Pseudomonas aeruginosa Probable cytochrome c (PA4571)

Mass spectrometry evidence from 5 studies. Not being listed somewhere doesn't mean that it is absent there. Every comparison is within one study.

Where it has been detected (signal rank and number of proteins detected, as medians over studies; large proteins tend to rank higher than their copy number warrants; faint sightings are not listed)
* cultured cells (Pseudomonas aeruginosa with Pseudomonas phage WCHPA-P1) [#1100 of 3400 (1 study)]
* cultured cells [#1200 of 3000 (4 studies, 860 to 2100)]
* cultured cells (Pseudomonas aeruginosa with Pseudomonas phage phiKZ) [#1500 of 3300 (1 study)]

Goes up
* oxaborole-resistant mutant 10 vs wild type [Pseudomonas aeruginosa cultured in LB medium to early stationary phase]: 1.8-fold (n=4)
* oxaborole-resistant mutant 11 vs wild type [Pseudomonas aeruginosa cultured in LB medium to early stationary phase]: 2.1-fold (n=4)

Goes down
* carbenicillin (4 h) vs untreated 4 h control [Pseudomonas aeruginosa clinical isolate LESB58 grown in cation-adjusted Mueller-Hinton broth]: 4.3-fold (n=4)
* piperacillin (4 h) vs untreated 4 h control [Pseudomonas aeruginosa clinical isolate LESB58 grown in cation-adjusted Mueller-Hinton broth]: 2.1-fold (n=4)
* phiKZ infection (5 min) vs uninfected, without Juk [Pseudomonas aeruginosa cells grown in culture]: 1.6-fold (n=3)